Protein abundance in wild-type Cryptococcus neoformans KN99 grown in rich medium at 30°C [1-384 of 2691]

Cryptococcus neoformans is a haploid budding yeast and an opportunistic human pathogen whose polysaccharide capsule, anchored to the cell wall, is central to virulence. Here wild-type cells of the serotype A strain KN99 were grown in rich YPD medium at 30°C, harvested and digested whole for a label-free survey of the cellular proteome.

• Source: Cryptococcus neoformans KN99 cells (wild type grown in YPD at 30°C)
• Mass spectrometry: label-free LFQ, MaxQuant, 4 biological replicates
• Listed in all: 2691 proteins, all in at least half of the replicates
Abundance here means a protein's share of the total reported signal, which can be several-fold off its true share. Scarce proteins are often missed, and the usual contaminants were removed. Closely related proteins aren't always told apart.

symbol,description,abundance (%)
CNAG_06125,Elongation factor 1-alpha,3
SSA1,Transcriptional coregulator SSA1,2.8
CNAG_06150,Hsp90-like protein,2.6
CNAG_05750,ATP synthase subunit alpha,1.6
CNAG_06840,Elongation factor 2,1.3
CNAG_00334,non-chaperonin molecular chaperone ATPase,1.3
CNAG_05918,ATP synthase subunit beta,1.2
CNAG_03891,Hsp60-like protein,1.1
CNAG_06101,ADP/ATP translocase,0.96
CNAG_06208,Heat shock 70kDa protein 4,0.92
TEF3,Elongation factor 3,0.92
CNAG_01890,5-methyltetrahydropteroyltriglutamate--homocysteine S-methyltransferase,0.9
CNAG_02974,Voltage-dependent anion channel protein 2,0.75
CNAG_04640,ATP-citrate synthase,0.75
CNAG_06400,Plasma membrane ATPase,0.74
CNAG_06443,Heat shock 70 kDa protein C,0.71
CNAG_04762,Large subunit ribosomal protein L4e,0.71
CNAG_05555,60S ribosomal protein L8,0.68
CNAG_05199,"Iron-sulfur cluster biogenesis chaperone, mitochondrial",0.67
CNAG_06699,Glyceraldehyde-3-phosphate dehydrogenase,0.66
CNAG_07445,Transketolase,0.6
CNAG_01577,Glutamate dehydrogenase,0.58
CNAG_01896,Alcohol dehydrogenase (NADP ),0.58
CNAG_00483,Actin,0.58
CNAG_01984,Transaldolase,0.56
CNAG_00640,40S ribosomal protein S4,0.55
CNAG_05235,Protein BMH2,0.55
CNAG_03225,Malate dehydrogenase,0.55
CNAG_01990,Small subunit ribosomal protein S5,0.55
CNAG_01884,Large subunit ribosomal protein L3,0.54
CNAG_00417,Elongation factor 1-gamma,0.53
CNAG_07561,"6-phosphogluconate dehydrogenase, decarboxylating",0.53
CNAG_04883,Small subunit ribosomal protein S18,0.52
CNAG_00656,Large subunit ribosomal protein L7e,0.52
CNAG_01153,Small subunit ribosomal protein S13e,0.51
RPS1,Small ribosomal subunit protein eS1,0.46
CNAG_03072,phosphopyruvate hydratase,0.46
CNAG_06576,Allergen,0.43
CNAG_05465,Guanine nucleotide-binding protein subunit beta-like protein,0.42
CNAG_06447,Large subunit ribosomal protein L22,0.42
CNAG_03780,Small subunit ribosomal protein S16,0.41
CNAG_06770,Fructose-bisphosphate aldolase,0.38
CNAG_04448,Ribosomal protein L19,0.38
CNAG_01820,Pyruvate kinase,0.37
CNAG_00034,Large subunit ribosomal protein L9e,0.37
CNAG_03621,Peptidyl-prolyl cis-trans isomerase,0.37
CNAG_03358,Phosphoglycerate kinase,0.36
RPS0,Small ribosomal subunit protein uS2,0.36
CNAG_01224,Large subunit ribosomal protein L18-A,0.35
CNAG_04441,Polyadenylate-binding protein,0.35
CNAG_00672,Small subunit ribosomal protein S11,0.34
CNAG_00116,40S ribosomal protein S3,0.34
CNAG_01480,Large subunit ribosomal protein L12,0.33
CNAG_02234,60S ribosomal protein L6,0.33
CNAG_03053,Large subunit ribosomal protein L23,0.33
CNAG_05232,Large subunit ribosomal protein L8,0.32
CNAG_03577,60S acidic ribosomal protein P0,0.32
CNAG_01137,"Aconitate hydratase, mitochondrial",0.31
CNAG_00779,Large subunit ribosomal protein L27e,0.31
QCR2,"Cytochrome b-c1 complex subunit 2, mitochondrial",0.31
CNAG_01152,40S ribosomal protein S6,0.31
CNAG_02182,D-lactaldehyde dehydrogenase,0.31
CNAG_06095,Large subunit ribosomal protein L13e,0.31
CNAG_03482,Peroxiredoxin (Alkyl hydroperoxide reductase subunit C),0.31
CNAG_02330,Large subunit ribosomal protein L21e,0.31
CNAG_02099,"Fatty acid synthase subunit beta, fungi type",0.31
CNAG_02714,Elongation factor 1-beta,0.3
CNAG_06377,"Solute carrier family 25 (Mitochondrial phosphate transporter), member 3",0.3
CNAG_04601,Serine hydroxymethyltransferase,0.3
CNAG_03000,Small subunit ribosomal protein S19e,0.29
CNAG_04726,60S ribosomal protein L20,0.29
CNAG_02144,Ribosomal protein,0.28
CNAG_04068,Large subunit ribosomal protein L28e,0.28
CNAG_00785,ATP-dependent RNA helicase eIF4A,0.28
CNAG_02928,Large subunit ribosomal protein L5e,0.28
CNAG_06113,Hyaluronan/mRNA-binding protein domain-containing protein,0.28
CNAG_03747,Large subunit ribosomal protein L27Ae,0.28
CNAG_05762,Large subunit acidic ribosomal protein P2,0.28
CNAG_01428,Eukaryotic translation initiation factor 5A,0.27
CNAG_03739,Large subunit ribosomal protein L10-like,0.27
CNAG_01951,Small subunit ribosomal protein S22-A,0.26
CNAG_03198,40S ribosomal protein S8,0.26
CNAG_02331,Small subunit ribosomal protein S9,0.26
CNAG_00061,Citrate synthase,0.26
CNAG_07373,Pyrimidine-specific carbamoyl phosphate synthase-aspartate carbamoyl transferase,0.26
CNAG_00716,Cytochrome c,0.26
CNE1,Calnexin,0.25
CNAG_00100,Stress-induced-phosphoprotein 1,0.25
CNAG_06605,Small ribosomal subunit protein uS5,0.25
CNAG_01558,Chlorophyll synthesis pathway protein BchC,0.25
CNAG_04799,Large subunit ribosomal protein L14e,0.24
HAM1,Putative cell signaling protein HAM1,0.24
CNAG_06811,Large subunit ribosomal protein L22e,0.24
CNAG_01628,Small subunit ribosomal protein S20,0.24
CNAG_01170,Small subunit ribosomal protein S17,0.24
CNAG_01750,Transcriptional coregulator SSA1,0.23
CNAG_06900,"2,3-bisphosphoglycerate-independent phosphoglycerate mutase",0.23
CNAG_02100,"Fatty acid synthase subunit alpha, fungi type",0.23
CNAG_03303,40S ribosomal protein S27,0.23
CNAG_00441,Inosine-5'-monophosphate dehydrogenase,0.23
CNAG_03283,Large subunit ribosomal protein L24e,0.23
CNAG_05904,Small subunit ribosomal protein S14,0.23
CNAG_03507,mitochondrial processing peptidase,0.23
CNAG_02545,Inorganic pyrophosphatase,0.22
CNAG_00771,Large subunit ribosomal protein L29,0.22
CNAG_02748,UTP--glucose-1-phosphate uridylyltransferase,0.21
CNAG_04021,Large subunit ribosomal protein L24,0.21
CNAG_01840,Tubulin beta chain,0.21
CNAG_07487,"ATP synthase subunit d, mitochondrial",0.21
CNAG_00703,Large subunit ribosomal protein L31e,0.2
CNAG_02754,40S ribosomal protein S12,0.2
CNAG_06220,Allergen,0.2
CNAG_04969,UDP-glucose 6-dehydrogenase,0.2
CNAG_03629,"NADH-ubiquinone oxidoreductase 78 kDa subunit, mitochondrial",0.2
CNAG_03787,Tubulin alpha chain,0.2
CNAG_01976,Large subunit ribosomal protein L23,0.2
CNAG_04851,Transitional endoplasmic reticulum ATPase,0.19
FRR1,FK506-binding protein 1,0.19
CNAG_00886,Adenosylhomocysteinase,0.19
CNAG_02285,Nucleoside diphosphate kinase,0.19
CNAG_00821,Large ribosomal subunit protein eL34,0.19
CNAG_02843,RRM domain-containing protein,0.18
CNAG_04659,Pyruvate decarboxylase,0.18
CNAG_05725,"Ketol-acid reductoisomerase, mitochondrial",0.18
CNAG_01486,Ribosomal protein L15,0.18
CNAG_01586,ATP synthase subunit 4,0.18
ADE16,Bifunctional purine biosynthesis protein ADE16,0.18
CNAG_03510,60S ribosomal protein L36,0.18
CNAG_05932,Peptidyl-prolyl cis-trans isomerase D,0.17
CNAG_04082,proline--tRNA ligase,0.17
CNAG_00935,DNA-binding protein,0.17
CNAG_06313,"phosphoglucomutase (alpha-D-glucose-1,6-bisphosphate-dependent)",0.17
CNAG_07347,Heat shock protein,0.17
CNAG_05814,Small subunit ribosomal protein S10e,0.17
CNAG_03322,UDP-glucuronic acid decarboxylase 1,0.16
CNAG_05525,40S ribosomal protein S26,0.16
CNAG_06231,Large subunit ribosomal protein L13,0.16
CNAG_03944,Chaperone regulator,0.16
CNAG_03916,Glucose-6-phosphate isomerase,0.16
ADK1,Adenylate kinase,0.16
CNAG_07745,alcohol dehydrogenase,0.16
CNAG_07839,Large subunit ribosomal protein L11,0.16
CNAG_03476,Spermidine synthase,0.15
CNAG_04904,Clathrin heavy chain,0.15
CNAG_04445,40S ribosomal protein S7,0.15
CNAG_05759,Acetyl-CoA carboxylase/biotin carboxylase,0.14
CNAG_05907,Pyruvate carboxylase,0.14
CNAG_03263,Elongation factor Tu,0.14
CNAG_06112,Ammonium-dependent carbamoyl phosphate synthetase,0.14
CNAG_02943,Cytoplasmic protein,0.14
CNAG_03892,Chaperonin GroES,0.14
J9VPP8,,0.14
CNAG_00418,S-adenosylmethionine synthase,0.13
CNAG_00992,homocitrate synthase,0.13
CNAG_04189,"Succinate dehydrogenase [ubiquinone] flavoprotein subunit, mitochondrial",0.13
CNAG_01404,Hsp71-like protein,0.13
CNAG_03725,dTDP-4-dehydrorhamnose reductase,0.13
CNAG_07004,Dihydrolipoyl dehydrogenase,0.13
CNAG_01120,Acetyltransferase component of pyruvate dehydrogenase complex,0.13
CNAG_01648,Histone H4,0.13
CNAG_07746,"C-1-tetrahydrofolate synthase, cytoplasmic",0.12
CNAG_02880,Obg-like ATPase 1,0.12
CNAG_04327,K Homology domain-containing protein,0.12
CNAG_03983,Oxidoreductase,0.12
CNAG_06919,rRNA 2'-O-methyltransferase fibrillarin,0.12
CNAG_00091,Uncharacterized protein,0.12
CNAG_03674,"2-oxoglutarate dehydrogenase, mitochondrial",0.12
CNAG_02315,"Cytochrome b-c1 complex subunit Rieske, mitochondrial",0.12
CNAG_01164,glutamine--fructose-6-phosphate transaminase (isomerizing),0.12
CNAG_07676,ATP-dependent RNA helicase DBP2-A,0.12
CNAG_07558,CS domain-containing protein,0.12
CNAG_00232,Large subunit ribosomal protein L30e,0.11
CNAG_05753,N-acetyl-gamma-glutamyl-phosphate reductase,0.11
CNAG_05884,Importin beta-4 subunit,0.11
CNAG_00930,Argininosuccinate synthase,0.11
TIF32,Eukaryotic translation initiation factor 3 subunit A,0.11
CNAG_00256,Aspartate-semialdehyde dehydrogenase,0.11
CNAG_05258,Glucose-methanol-choline oxidoreductase,0.11
CNAG_00237,3-isopropylmalate dehydratase,0.11
CNAG_00741,ATP-dependent RNA helicase SUB2,0.11
CNAG_03142,Uncharacterized protein,0.11
CNAG_06222,Large subunit ribosomal protein L32e,0.11
CNAG_06240,Protein disulfide-isomerase,0.11
CNAG_00848,DUF6987 domain-containing protein,0.11
CNAG_01148,FK506-binding protein,0.11
CNAG_03249,THO complex subunit 4,0.11
CNAG_00891,"ATP-binding cassette, subfamily F, member 2",0.1
CNAG_05602,Multifunctional fusion protein,0.1
CNAG_04028,RNA binding protein,0.1
CNAG_00788,NADH:ubiquinone reductase (non-electrogenic),0.1
CNAG_07810,MICOS complex subunit MIC60,0.1
CNAG_06633,Small subunit ribosomal protein S15,0.1
CNAG_02801,Thioredoxin,0.1
CNAG_02338,Cellular nucleic acid-binding protein,0.1
CNAG_00447,CCT-beta,0.1
CNAG_03677,Uncharacterized protein,0.099
CNAG_06123,leucine--tRNA ligase,0.099
CNAG_05070,assimilatory sulfite reductase (NADPH),0.099
CNAG_05909,quinol--cytochrome-c reductase,0.097
CNAG_02359,40S ribosomal protein S25,0.097
CNAG_04637,Multiprotein-bridging factor 1,0.097
CNAG_06746,Histone H2B,0.095
CNAG_02257,GTP-binding nuclear protein,0.095
CNAG_00136,Ubiquitin-activating enzyme E1 1,0.095
CNAG_02710,T-complex protein 1 subunit gamma,0.093
CNAG_03701,Pentafunctional AROM polypeptide,0.093
CNAG_05800,Large subunit ribosomal protein L33-b,0.093
CNAG_01361,Importin subunit alpha,0.092
CNAG_03245,Glucose-6-phosphate 1-dehydrogenase,0.091
CNAG_05847,Thioredoxin reductase,0.091
CNAG_04985,Nascent polypeptide-associated complex subunit alpha,0.09
CNAG_00165,S-methyl-5'-thioadenosine phosphorylase,0.089
CNAG_02440,Cation-transporting ATPase,0.089
CNAG_00978,NADH dehydrogenase (Ubiquinone) 1 alpha subcomplex 9,0.088
CNAG_07660,Pyruvate dehydrogenase E1 component subunit alpha,0.087
CNAG_00305,"Chaperone activator, variant",0.087
CNAG_06106,Chaperone regulator,0.087
CNAG_00370,Polyubiquitin,0.087
CNAG_01300,40S ribosomal protein S21,0.086
TPS2,Trehalose-6-phosphate phosphatase,0.086
CNAG_06847,Small subunit ribosomal protein S28,0.086
CNAG_01204,"ATP synthase subunit 5, mitochondrial",0.085
CNAG_06088,Aspartate aminotransferase,0.085
CNAG_02673,NAD dependent epimerase/dehydratase,0.085
CNAG_02133,6-phosphogluconolactonase,0.085
HAD1,Probable phosphatase HAD1,0.085
CNAG_06923,Phosphoketolase,0.085
ALA1,Alanine--tRNA ligase,0.085
CNAG_01761,MARVEL domain-containing protein,0.084
CNAG_03948,"NAD(P)H:quinone oxidoreductase, type IV",0.084
CNAG_01813,mannose-1-phosphate guanylyltransferase,0.084
CNAG_03596,dihydrolipoyllysine-residue succinyltransferase,0.084
CNAG_04179,Lysine--tRNA ligase,0.084
CNAG_02916,F-type H-transporting ATPase subunit F,0.083
CNAG_05683,Uncharacterized protein,0.083
CNAG_05437,Nascent polypeptide-associated complex subunit beta,0.082
CNAG_01287,"NADH dehydrogenase [ubiquinone] flavoprotein 1, mitochondrial",0.082
CNAG_03722,RAN protein binding protein,0.082
ADE57,"Bifunctional purine biosynthetic protein ADE5,7",0.082
CNAG_00072,protein disulfide-isomerase,0.082
CNAG_04011,Large subunit ribosomal protein L37a,0.082
CNAG_00065,Ran-binding protein 1,0.081
CNAG_05462,cytochrome-b5 reductase,0.081
CNAG_05556,60S ribosomal protein L38,0.081
CNAG_04976,Zuotin,0.08
CNAG_03266,malate dehydrogenase,0.08
CNAG_01400,Phospho-2-dehydro-3-deoxyheptonate aldolase,0.08
CNAG_05425,asparagine synthase (glutamine-hydrolyzing),0.079
CNAG_05351,Phosphomannomutase,0.079
CNAG_00984,Glucose and ribitol dehydrogenase,0.079
CNAG_03554,Coatomer subunit alpha,0.079
SOD1,Superoxide dismutase [Cu-Zn],0.079
CNAG_02722,Aldose reductase,0.078
CNAG_00754,Translation initiation factor RLI1,0.078
CNAG_02858,Adenylosuccinate synthetase,0.078
CNAG_05631,"NADH-ubiquinone oxidoreductase 49 kDa subunit, mitochondrial",0.078
CNAG_00565,Vacuolar protein sorting-associated protein 1,0.077
CNAG_01991,Cytochrome c oxidase subunit 4,0.077
MET3,Sulfate adenylyltransferase,0.076
CNAG_05592,P-type Ca(2+) transporter,0.076
CNAG_03347,ATP-dependent Clp protease ATP-binding subunit ClpB,0.076
CNAG_01182,Cytoplasmic protein,0.076
CNAG_01657,fumarate hydratase,0.075
CNAG_02762,F-type H-transporting ATPase subunit G,0.075
CNAG_03015,Ribosomal protein L37,0.075
CNAG_00457,Glutamine synthetase,0.075
CNAG_03058,CsbD-like domain-containing protein,0.075
HOG1,Mitogen-activated protein kinase HOG1,0.074
CNAG_02035,Triosephosphate isomerase,0.074
CNAG_02404,Nuclear segregation protein Bfr1,0.074
CNAG_06747,Histone H2A,0.073
CNAG_07473,"Valine--tRNA ligase, mitochondrial",0.073
CNAG_02814,Glycerol-3-phosphate dehydrogenase,0.073
CNAG_00774,2-oxoglutarate reductase,0.073
CNAG_01435,serine--tRNA ligase,0.072
CNAG_05059,Pyruvate dehydrogenase E1 component subunit beta,0.072
CNAG_00626,Uncharacterized protein,0.071
CNAG_05068,GTP-binding protein ypt1,0.071
CNAG_02418,asparagine--tRNA ligase,0.071
CNAG_04304,T-complex protein 1 subunit zeta,0.07
CNAG_02326,V-type proton ATPase catalytic subunit A,0.069
CNAG_02726,Cytoplasmic protein,0.069
CNAG_03168,assimilatory sulfite reductase (NADPH),0.069
CNAG_05976,Nucleolar protein 58,0.069
TIF3,Probable eukaryotic translation initiation factor 4H,0.069
CNAG_07363,"Isocitrate dehydrogenase [NAD] subunit 2, mitochondrial",0.069
CNAG_05978,glutamate--tRNA ligase,0.068
CNAG_00990,F-type H-transporting ATPase subunit H,0.068
CNAG_03226,"Succinate dehydrogenase [ubiquinone] iron-sulfur subunit, mitochondrial",0.068
CNAG_01981,"Sulfide:quinone oxidoreductase, mitochondrial",0.067
CNAG_05638,Dienelactone hydrolase domain-containing protein,0.067
CNAG_03920,Isocitrate dehydrogenase [NADP],0.067
CNAG_02736,CCT-theta,0.066
CNAG_05900,glycine--tRNA ligase,0.066
CNAG_00143,Phosphoribosylaminoimidazole-succinocarboxamide synthase,0.065
CNAG_05650,ubiquitinyl hydrolase 1,0.065
CNAG_00104,Elongation factor 3,0.065
CNAG_05826,Eukaryotic peptide chain release factor GTP-binding subunit,0.064
CNAG_02208,Ribonucleoside-diphosphate reductase,0.064
CNAG_03040,Transketolase,0.064
CNAG_02994,AMP-activated protein kinase glycogen-binding domain-containing protein,0.064
CNAG_04676,ATP-dependent 6-phosphofructokinase,0.064
CNAG_03606,Eukaryotic translation initiation factor 5B,0.063
CCP1,"Cytochrome c peroxidase, mitochondrial",0.063
CNAG_05701,Actin lateral binding protein,0.062
CNAG_03588,Alpha-aminoadipate reductase,0.062
CNAG_00809,RNA helicase,0.062
CNAG_02485,ATP synthase subunit gamma,0.062
CNAG_00806,"ATPase inhibitor, mitochondrial",0.062
CNAG_05623,Chorismate synthase,0.062
CNAG_01870,Probable electron transfer flavoprotein subunit beta,0.061
CNAG_02811,Small subunit ribosomal protein S29,0.061
CNAG_06646,Protein YOP1,0.061
CNAG_06755,"Probable threonine--tRNA ligase, cytoplasmic",0.061
CNAG_02917,Mitochondrial carrier,0.06
CLU1,Clustered mitochondria protein homolog,0.06
CNAG_00176,Glutamate carboxypeptidase,0.06
CNAG_02091,Nucleosome assembly protein 1-like 1,0.06
CNAG_03759,Conidiation-specific protein 6,0.06
CNAG_07502,CTP synthase,0.06
SOD2,"Superoxide dismutase [Mn], mitochondrial",0.06
CNAG_00238,isoleucine--tRNA ligase,0.06
CNAG_04192,Phosphoribosylformylglycinamidine synthase,0.059
CNAG_00649,Tryptophan synthase,0.059
CNAG_00747,"Succinate--CoA ligase [ADP-forming] subunit beta, mitochondrial",0.059
CNAG_03459,T-complex protein 1 subunit delta,0.059
CNAG_06075,Ribosome maturation protein SDO1/SBDS N-terminal domain-containing protein,0.058
CNAG_04828,Histone H3,0.058
CNAG_05197,NADH-ubiquinone oxidoreductase,0.058
CNAG_00819,40S ribosomal protein S30,0.058
CNAG_07863,26S proteasome regulatory subunit RPN1,0.058
CNAG_04738,Fimbrin,0.058
CNAG_05292,"alpha,alpha-trehalose-phosphate synthase (UDP-forming)",0.058
CNAG_00534,Uncharacterized protein,0.057
CNAG_07346,T-complex protein 1 subunit eta,0.057
CNAG_05301,Coronin,0.057
CNAG_01733,Pre-mRNA-processing factor 19,0.057
CNAG_06109,Uncharacterized protein,0.057
CNAG_02925,D-arabinitol 2-dehydrogenase,0.056
CNAG_02763,Phenylalanine--tRNA ligase beta subunit,0.056
CNAG_02335,Sugar phosphate phosphatase,0.056
CNAG_04577,Nucleoside diphosphate kinase,0.056
CNAG_01682,Mitochondrial outer membrane 72K protein,0.056
CNAG_00797,Acetyl-coenzyme A synthetase,0.056
ILV2,"Acetolactate synthase, mitochondrial",0.055
CNAG_01264,homoisocitrate dehydrogenase,0.055
CNAG_00808,Myosin regulatory light chain cdc4,0.055
CNAG_04604,"Tryptophan--tRNA ligase, cytoplasmic",0.055
CNAG_03299,Coatomer subunit beta,0.055
CNAG_00121,Glycerol-3-phosphate dehydrogenase [NAD(+)],0.054
CNAG_01568,T-complex protein 1 subunit alpha,0.054
CNAG_07851,"Isocitrate dehydrogenase [NAD] subunit 1, mitochondrial",0.054
CNAG_00655,Large subunit acidic ribosomal protein P1,0.054
CNAG_03641,Eukaryotic translation initiation factor 3 subunit D,0.054
CNAG_01102,Oxidoreductase,0.054
COII,Cytochrome c oxidase subunit 2,0.053
CNAG_02585,VWFA domain-containing protein,0.053
CNAG_00879,NAD-specific glutamate dehydrogenase,0.053
CNAG_06730,CMGC/GSK protein kinase,0.053
CNAG_01130,C3H1-type domain-containing protein,0.053
CNAG_01018,Eukaryotic translation initiation factor 2 subunit gamma,0.052
CNAG_03863,type I protein arginine methyltransferase,0.052
NIP1,Eukaryotic translation initiation factor 3 subunit C,0.052
CNAG_01168,H/ACA ribonucleoprotein complex subunit CBF5,0.052
CNAG_04803,Protein transport protein SEC31,0.052
CNAG_04981,Catalase,0.051
CNAG_06849,"Saccharopine dehydrogenase [NAD(+), L-lysine-forming]",0.051
CNAG_05521,Aldose reductase,0.051
CNAG_05475,Proteasome subunit alpha type,0.051
CNAG_01189,DNA-directed RNA polymerase subunit,0.051
CNAG_01492,6-phosphogluconate dehydrogenase NADP-binding domain-containing protein,0.051
CNAG_03457,arginine--tRNA ligase,0.051
CNAG_02852,4-aminobutyrate transaminase,0.05
CNAG_04439,Vacuolar proton pump subunit B,0.05
CNAG_06144,Translationally-controlled tumor protein homolog,0.05
CNAG_03959,Uncharacterized protein,0.05
GUA1,GMP synthase [glutamine-hydrolyzing],0.05
CNAG_01052,Uncharacterized protein,0.05
CNAG_05109,"CBS and PB1 domain-containing protein, variant",0.05
CNAG_06645,Methylenetetrahydrofolate dehydrogenase (NAD ),0.05
CNAG_02991,Cofilin,0.049
CNAG_00988,Importin-95,0.049
CNAG_01060,RRM domain-containing protein,0.049
CNAG_00006,Prohibitin,0.048

The most abundant proteins are translation elongation factors, chaperones such as Hsp90 and the Hsp70 SSA1, mitochondrial ATP synthase subunits, ribosomal proteins and glycolytic and pentose phosphate enzymes, as expected for actively growing yeast. SSA1 carries a transcriptional coregulator annotation but belongs to the Hsp70 chaperone family. Values are each protein's share of the total measured intensity, not absolute amounts.